# SCO4584, Membrane protein in Streptomyces coelicolor

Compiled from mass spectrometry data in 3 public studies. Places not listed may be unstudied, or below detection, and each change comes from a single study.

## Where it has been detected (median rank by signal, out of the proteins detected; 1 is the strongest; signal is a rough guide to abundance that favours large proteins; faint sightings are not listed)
- cultured cells; rank 1000 of 1800 (2 studies, 890 to 1100)

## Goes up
- mycelium of Streptomyces coelicolor M145 from batch fermentations; 41 h vs 29 h after inoculation (after vs before phosphate depletion): 2.2x (n=3)
- mycelium of Streptomyces coelicolor M1152 from batch fermentations; 65 h vs 33 h after inoculation (after vs before phosphate depletion): 2.3x (n=3)
- Streptomyces coelicolor colonies grown on SFM agar; strain 2H1A vs wild type: 1.6x (n=3)
- Streptomyces coelicolor colonies grown on SFM agar; strain 2H1I vs wild type: 1.6x (n=3)
- Streptomyces coelicolor colonies grown on SFM agar; strain 8H1B vs wild type: 3.7x (n=3)
- Streptomyces coelicolor colonies grown on SFM agar; strain 9H1A vs wild type: 3x (n=3)
- Streptomyces coelicolor colonies grown on SFM agar; strain 9H1B vs wild type: 3.4x (n=3)
- Streptomyces coelicolor A3(2) scbA deletion strains grown on solid 79NG medium; atrA overexpression vs empty vector, both in scbA deletion strain, 27 h: 2.2x (n=3)